Chlamydomonas reinhardtii CHLRE_01g015000v5, acetylglutamate kinase

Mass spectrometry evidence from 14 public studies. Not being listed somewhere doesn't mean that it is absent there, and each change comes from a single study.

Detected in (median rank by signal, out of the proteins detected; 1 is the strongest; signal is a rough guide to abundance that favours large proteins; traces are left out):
cultured cells | rank 590 of 2600 (12 studies, middle half 490 to 740)

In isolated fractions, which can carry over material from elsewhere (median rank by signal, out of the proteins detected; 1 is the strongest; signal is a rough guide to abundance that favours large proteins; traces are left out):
cultured cells, membranes | rank 400 of 1800 (1 study)
cultured cells, thylakoids | rank 460 of 2200 (1 study)